PPP1CA Serine/threonine-protein phosphatase in Macaca fascicularis

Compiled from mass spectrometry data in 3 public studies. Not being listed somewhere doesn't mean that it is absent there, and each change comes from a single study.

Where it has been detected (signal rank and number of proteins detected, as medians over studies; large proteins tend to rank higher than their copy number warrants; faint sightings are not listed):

• cerebral cortex [rank 380 of 5300 (1 study)]
• spinal cord [rank 450 of 5200 (1 study)]
• liver [rank 820 of 4300 (1 study)]

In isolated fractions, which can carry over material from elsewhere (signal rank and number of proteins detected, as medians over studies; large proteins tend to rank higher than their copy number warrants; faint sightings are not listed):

• cerebral cortex, synaptosomes [rank 1600 of 7900 (1 study)]